== TG O-18:0_16:0_22:6 ==

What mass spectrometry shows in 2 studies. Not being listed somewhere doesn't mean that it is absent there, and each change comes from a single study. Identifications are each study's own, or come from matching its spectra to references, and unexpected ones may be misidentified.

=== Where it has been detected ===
  blood plasma (Mus musculus) — 1 study
  CD8+ T cells (Mus musculus) — 1 study

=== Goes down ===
  phosphoethanolamine (1 day) vs control medium — activated OT-I CD8+ T cells from mice expanded in culture — 2.9-fold (n=5)
  phosphoethanolamine (3 days) vs control medium — activated OT-I CD8+ T cells from mice expanded in culture — 3.3-fold (n=5)
  phosphoethanolamine (5 days) vs control medium — activated OT-I CD8+ T cells from mice expanded in culture — 4.9-fold (n=5)